## rdgB, Protein retinal degeneration B, Drosophila melanogaster

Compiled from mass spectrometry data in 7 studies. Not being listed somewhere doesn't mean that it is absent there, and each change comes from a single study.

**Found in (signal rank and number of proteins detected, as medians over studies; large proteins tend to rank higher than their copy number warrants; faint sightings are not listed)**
  head: no. 650 of 5300 (3 studies, 480 to 700)
  testis: no. 3800 of 5700 (1 study)
  prepupa: no. 4500 of 6900 (1 study)

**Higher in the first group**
  dissected guts of adult male Drosophila melanogaster | P. entomophila infection (6 h) vs uninfected | 1.8× (n=5)
  dissected guts of adult male Drosophila melanogaster | P. entomophila infection (16 h) vs uninfected | 1.8× (n=5)
  heads of adult Drosophila melanogaster | lgl mutant vs wild type, at 18 h | 2.5× (n=3)